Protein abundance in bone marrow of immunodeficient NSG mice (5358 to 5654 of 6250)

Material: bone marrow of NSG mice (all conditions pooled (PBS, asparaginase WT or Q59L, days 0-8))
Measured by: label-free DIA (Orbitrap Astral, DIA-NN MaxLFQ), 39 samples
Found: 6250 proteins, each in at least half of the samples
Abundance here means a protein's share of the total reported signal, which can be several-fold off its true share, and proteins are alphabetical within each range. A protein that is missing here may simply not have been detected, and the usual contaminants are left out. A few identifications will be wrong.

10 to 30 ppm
2410002F23Rik, RIKEN cDNA 2410002F23 gene
Aatf, Protein AATF
Abca7, ATP-binding cassette sub-family A member 7
Abi2, Abl interactor 2
Acot11, Acyl-coenzyme A thioesterase 11
Acss3, Acyl-CoA synthetase short-chain family member 3, mitochondrial
Adam8, Disintegrin and metalloproteinase domain-containing protein 8
Adcy9, Adenylate cyclase type 9
Agrn, Agrin
Ahsa2, Activator of 90 kDa heat shock protein ATPase homolog 2
Alcam, CD166 antigen
Alkbh8, tRNA (carboxymethyluridine(34)-5-O)-methyltransferase ALKBH8
Ankrd22, Ankyrin repeat domain-containing protein 22
Ap3s2, AP-3 complex subunit sigma-2
Aplf, Aprataxin and PNK-like factor
Arhgap12, Rho GTPase-activating protein 12
Arhgap23, Rho GTPase-activating protein 23
Arl15, ADP-ribosylation factor-like protein 15
Aspm, Abnormal spindle-like microcephaly-associated protein homolog
Atad5, ATPase family AAA domain-containing protein 5
Atm, Serine-protein kinase ATM
Atp13a2, Polyamine-transporting ATPase 13A2
Atp7b, Copper-transporting ATPase 2
B3gat3, Galactosylgalactosylxylosylprotein 3-beta-glucuronosyltransferase 3
Bloc1s5, Biogenesis of lysosome-related organelles complex 1 subunit 5
Bltp2, Bridge-like lipid transfer protein family member 2
Bms1, BMS1 homolog, ribosome assembly protein (Yeast)
Brd1, Bromodomain-containing protein 1
Brd2, Bromodomain-containing protein 2
Btbd9, BTB/POZ domain-containing protein 9
C1galt1, Glycoprotein-N-acetylgalactosamine 3-beta-galactosyltransferase 1
C1s1, Complement C1s-1 subcomponent
C2cd2, C2 domain-containing protein 2
C2cd2l, Phospholipid transfer protein C2CD2L
Cactin, Splicing factor Cactin
Cadm1, Cell adhesion molecule 1
Camsap1, Calmodulin-regulated spectrin-associated protein 1
Camsap2, Calmodulin-regulated spectrin-associated protein 2
Cap2, Adenylyl cyclase-associated protein 2
Ccdc186, Coiled-coil domain-containing protein 186
Ccnd3, G1/S-specific cyclin-D3
Ccnh, Cyclin-H
Cdc42ep1, Cdc42 effector protein 1
Cdh5, Cadherin-5
Cdk19, Cyclin-dependent kinase 19
Ceacam1, Cell adhesion molecule CEACAM1
Cebpz, CCAAT/enhancer-binding protein zeta
Cenpe, Centromere-associated protein E
Cep170b, Centrosomal protein of 170 kDa protein B
Cers6, Ceramide synthase 6
Chmp6, Charged multivesicular body protein 6
Cks1b, Cyclin-dependent kinases regulatory subunit 1
Cln3, Battenin
Cnst, Consortin
Col4a1, Collagen alpha-1(IV) chain
Cox18, Cytochrome c oxidase assembly protein COX18, mitochondrial
Csrp2, Cysteine and glycine-rich protein 2
Ctcf, Transcriptional repressor CTCF
Ctsc, Dipeptidyl peptidase 1
Cwc27, Spliceosome-associated protein CWC27 homolog
Dcaf6, DDB1- and CUL4-associated factor 6
Ddx24, ATP-dependent RNA helicase DDX24
Ddx51, ATP-dependent RNA helicase DDX51
Ddx55, ATP-dependent RNA helicase DDX55
Dennd5a, DENN domain-containing protein 5A
Dffa, DNA fragmentation factor subunit alpha
Dgkh, Diacylglycerol kinase eta
Dhcr24, Delta(24)-sterol reductase
Dhrsx, Polyprenol dehydrogenase
Dmd, Dystrophin
Dnah7c, Dynein axonemal heavy chain 7
Dpcd, Protein DPCD
Dph2, 2-(3-amino-3-carboxypropyl)histidine synthase subunit 2
Drosha, Ribonuclease 3
Dxo, Decapping and exoribonuclease protein
Ecd, Protein ecdysoneless homolog
Ehmt2, Histone-lysine N-methyltransferase EHMT2
Elf1, ETS-related transcription factor Elf-1
Eloa, Elongin-A
Enah, Protein enabled homolog
Eogt, EGF domain-specific O-linked N-acetylglucosamine transferase
Exosc1, Exosome complex component CSL4
Exosc3, Exosome complex component RRP40
Extl2, Exostosin-like 2
Fam234b, Protein FAM234B
Fbln1, Fibulin-1
Fbxo45, F-box/SPRY domain-containing protein 1
Fgfr1op2, FGFR1 oncogene partner 2 homolog
Fgl2, Fibroleukin
Fpgs, Folylpolyglutamate synthase, mitochondrial
Ftsj3, pre-rRNA 2'-O-ribose RNA methyltransferase FTSJ3
Gab2, GRB2-associated-binding protein 2
Gabpb1, GA-binding protein subunit beta-1
Gba2, Non-lysosomal glucosylceramidase
Gfod1, Glucose-fructose oxidoreductase domain-containing protein 1
Gigyf1, GRB10-interacting GYF protein 1
Glb1l, Beta-galactosidase-1-like protein
Gnai3, Guanine nucleotide-binding protein G(i) subunit alpha-3
Golga1, Golgin subfamily A member 1
Gpalpp1, GPALPP motifs-containing protein 1
Gpam, Glycerol-3-phosphate acyltransferase 1, mitochondrial
Gpc4, Glypican-4
Gpc6, Glypican-6
Gtf2e2, General transcription factor IIE subunit 2
H1f10, H1.10 linker histone
Haus3, HAUS augmin-like complex subunit 3
Heatr5a, HEAT repeat-containing protein 5A
Heph, Hephaestin
Hint3, Adenosine 5'-monophosphoramidase HINT3
Homer1, Homer protein homolog 1
Hspa12a, Heat shock 70 kDa protein 12A
Hspb2, Heat shock protein beta-2
Ifit3, Interferon-induced protein with tetratricopeptide repeats 3
Ift140, Intraflagellar transport protein 140 homolog
Ift22, Intraflagellar transport protein 22 homolog
Igf1r, Insulin-like growth factor 1 receptor
Ikbip, Inhibitor of nuclear factor kappa-B kinase-interacting protein
Il6st, Interleukin-6 receptor subunit beta
Impact, Protein IMPACT
Ino80, Chromatin-remodeling ATPase INO80
Inpp5f, Phosphatidylinositide phosphatase SAC2
Ireb2, Iron-responsive element-binding protein 2
Irf2bpl, Probable E3 ubiquitin-protein ligase IRF2BPL
Irs2, Insulin receptor substrate 2
Itgb5, Integrin beta-5
Itpk1, Inositol-tetrakisphosphate 1-kinase
Kct2, Keratinocyte-associated transmembrane protein 2
Kdm6a, Lysine-specific demethylase 6A
Klhl41, Kelch-like protein 41
Kmt2b, Histone-lysine N-methyltransferase 2B
Kti12, Protein KTI12 homolog
Lepr, Leptin receptor
Lhpp, Phospholysine phosphohistidine inorganic pyrophosphate phosphatase
Llph, Protein LLP homolog
Lrg1, Leucine-rich HEV glycoprotein
Lrrfip2, Leucine-rich repeat flightless-interacting protein 2
Lss, Lanosterol synthase
Ltbp1, Latent-transforming growth factor beta-binding protein 1
Map4k2, Mitogen-activated protein kinase kinase kinase kinase 2
Masp2, Mannan-binding lectin serine protease 2
Mast4, Microtubule-associated serine/threonine-protein kinase 4
Mboat2, Membrane-bound glycerophospholipid O-acyltransferase 2
Mcat, Malonyl-CoA-acyl carrier protein transacylase, mitochondrial
Mcm3ap, Germinal-center associated nuclear protein
Med22, Mediator of RNA polymerase II transcription subunit 22
Mef2d, Myocyte-specific enhancer factor 2D
Men1, Menin
Mideas, Mitotic deacetylase associated SANT domain protein
Mmaa, Methylmalonic aciduria type A homolog, mitochondrial
Mmab, Corrinoid adenosyltransferase MMAB
Mospd3, Motile sperm domain-containing protein 3
Mrc2, C-type mannose receptor 2
Mrpl40, Large ribosomal subunit protein mL40
Mrpl48, Large ribosomal subunit protein mL48
Mrps11, Small ribosomal subunit protein uS11m
Mrps31, Small ribosomal subunit protein mS31
Mrps35, Small ribosomal subunit protein mS35
Msh3, DNA mismatch repair protein Msh3
Mtss1, Protein MTSS 1
Mttp, Microsomal triglyceride transfer protein large subunit
Myo9a, Unconventional myosin-IXa
Naa30, N-alpha-acetyltransferase 30
Naa80, N-alpha-acetyltransferase 80
Nars2, Asparaginyl-tRNA synthetase
Nav1, Neuron navigator 1
Nipsnap1, Protein NipSnap homolog 1
Nkapd1, NKAP domain containing 1
Nkrf, NF-kappa-B-repressing factor
Noc2l, Nucleolar complex protein 2 homolog
Nop14, Nucleolar protein 14
Nop16, Nucleolar protein 16
Nrap, Nebulin-related-anchoring protein
Nrp2, Neuropilin-2
Nsd2, Histone-lysine N-methyltransferase NSD2
Nsd3, Histone-lysine N-methyltransferase NSD3
Nsun5, 28S rRNA (cytosine-C(5))-methyltransferase
Nsun6, tRNA (cytosine(72)-C(5))-methyltransferase NSUN6
Nt5c3b, 7-methylguanosine phosphate-specific 5'-nucleotidase
Nt5dc3, 5'-nucleotidase domain-containing protein 3
Ntpcr, Cancer-related nucleoside-triphosphatase homolog
Ophn1, Oligophrenin-1
Orc6, Origin recognition complex subunit 6
Pacc1, Proton-activated chloride channel
Pde3b, cGMP-inhibited 3',5'-cyclic phosphodiesterase 3B
Peak1, Inactive tyrosine-protein kinase PEAK1
Pex11b, Peroxisomal membrane protein 11B
Pex16, Peroxisomal membrane protein PEX16
Phactr2, Phosphatase and actin regulator
Phf2, Lysine-specific demethylase PHF2
Phospho2, Pyridoxal phosphate phosphatase PHOSPHO2
Phyh, Phytanoyl-CoA dioxygenase, peroxisomal
Pi4k2b, Phosphatidylinositol 4-kinase type 2-beta
Pigo, GPI ethanolamine phosphate transferase 3, catalytic subunit
Pik3r6, Phosphoinositide 3-kinase regulatory subunit 6
Plekhg3, Pleckstrin homology domain-containing family G member 3
Pmvk, Phosphomevalonate kinase
Polr3a, DNA-directed RNA polymerase subunit
Pou2f1, POU domain, class 2, transcription factor 1
Ppp1r37, Protein phosphatase 1 regulatory subunit 37
Ppp4r3b, Serine/threonine-protein phosphatase 4 regulatory subunit 3B
Prkab2, 5'-AMP-activated protein kinase subunit beta-2
Prkag2, 5'-AMP-activated protein kinase subunit gamma-2
Prmt7, Protein arginine N-methyltransferase 7
Prmt9, Protein arginine N-methyltransferase 9
Psmc3ip, Homologous-pairing protein 2 homolog
Ptdss2, Phosphatidylserine synthase 2
Ptgfrn, Prostaglandin F2 receptor negative regulator
Ptprm, Receptor-type tyrosine-protein phosphatase mu
Pxylp1, 2-phosphoxylose phosphatase 1
Pycr1, Pyrroline-5-carboxylate reductase 1, mitochondrial
Q8C3W1, Uncharacterized protein C1orf198 homolog
Q8K039, Uncharacterized protein KIAA1143 homolog
Q91WD4, UPF0415 protein C7orf25 homolog
Q9D7E4, UPF0449 protein C19orf25 homolog
Q9D9H8, Mitochondrial protein C2orf69 homolog
Qrsl1, Glutamyl-tRNA(Gln) amidotransferase subunit A, mitochondrial
Rab37, Ras-related protein Rab-37
Rap2b, Ras-related protein Rap-2b
Rapgef1, CRK SH3-binding GNRP
Rbks, Ribokinase
Rbm15b, Putative RNA-binding protein 15B
Rbm19, Probable RNA-binding protein 19
Rbm43, RNA-binding protein 43
Retsat, All-trans-retinol 13,14-reductase
Rfx1, MHC class II regulatory factor RFX1
Riok2, Serine/threonine-protein kinase RIO2
Riox1, Ribosomal oxygenase 1
Rnaseh2c, Ribonuclease H2 subunit C
Rpp40, Ribonuclease P protein subunit p40
Rps6ka4, Ribosomal protein S6 kinase alpha-4
Rps6kc1, Ribosomal protein S6 kinase delta-1
Rtn4ip1, NAD(P)H oxidoreductase RTN4IP1, mitochondrial
Rxra, Retinoic acid receptor RXR-alpha
Scaf4, SR-related and CTD-associated factor 4
Scamp2, Secretory carrier-associated membrane protein 2
Scara3, Scavenger receptor class A member 3
Sccpdh, Saccharopine dehydrogenase-like oxidoreductase
Sdk2, Protein sidekick-2
Selenom, Selenoprotein M
Sema4d, Semaphorin-4D
Sigmar1, Sigma non-opioid intracellular receptor 1
Slc30a1, Proton-coupled zinc antiporter SLC30A1
Slc30a6, Zinc transporter 6
Slc7a8, Large neutral amino acids transporter small subunit 2
Smtnl2, Smoothelin-like protein 2
Snrnp27, U4/U6.U5 small nuclear ribonucleoprotein 27 kDa protein
Spin1, Spindlin-1
Srek1, Splicing regulatory glutamine/lysine-rich protein 1
Ss18, Protein SSXT
St3gal5, Lactosylceramide alpha-2,3-sialyltransferase
Stk11ip, Serine/threonine-protein kinase 11-interacting protein
Stx16, Syntaxin-16
Stx2, Syntaxin-2
Syap1, Synapse-associated protein 1
Synrg, Synergin gamma
Tacc3, Transforming acidic coiled-coil-containing protein 3
Taok2, Serine/threonine-protein kinase TAO2
Tax1bp3, Tax1-binding protein 3
Tfdp1, Transcription factor Dp-1
Thap11, THAP domain-containing protein 11
Tiam1, Rho guanine nucleotide exchange factor TIAM1
Tk2, Thymidine kinase 2, mitochondrial
Tlr2, Toll-like receptor 2
Tmem131, Transmembrane protein 131
Tmem186, Transmembrane protein 186
Tmem263, Transmembrane protein 263
Tnxb, Tenascin XB
Topbp1, DNA topoisomerase 2-binding protein 1
Tppp3, Tubulin polymerization-promoting protein family member 3
Tpst2, Protein-tyrosine sulfotransferase 2
Traf6, TNF receptor-associated factor 6
Tsen54, tRNA-splicing endonuclease subunit Sen54
Tsfm, Elongation factor Ts, mitochondrial
Ttc7b, Tetratricopeptide repeat protein 7B
Tut4, Terminal uridylyltransferase 4
Txndc15, Thioredoxin domain-containing protein 15
Ubr3, E3 ubiquitin-protein ligase UBR3
Upp1, Uridine phosphorylase 1
Urgcp, Up-regulator of cell proliferation
Urm1, Ubiquitin-related modifier 1
Usp16, Ubiquitin carboxyl-terminal hydrolase 16
Utp14a, U3 small nucleolar RNA-associated protein 14 homolog A
Vcpkmt, Protein N-lysine methyltransferase METTL21D
Washc3, WASH complex subunit 3
Wdr74, WD repeat-containing protein 74
Wdr76, WD repeat-containing protein 76
Xpc, DNA repair protein complementing XP-C cells homolog
Yeats4, YEATS domain-containing protein 4
Yif1a, Protein YIF1A
Yju2, Splicing factor YJU2
Ythdc1, YTH domain-containing protein 1
Zdhhc17, Palmitoyltransferase ZDHHC17
Zfyve26, Zinc finger FYVE domain-containing protein 26
Zmym2, Zinc finger MYM-type protein 2
Zmym4, Zinc finger MYM-type protein 4
Znf622, Cytoplasmic 60S subunit biogenesis factor ZNF622
Znf830, Zinc finger protein 830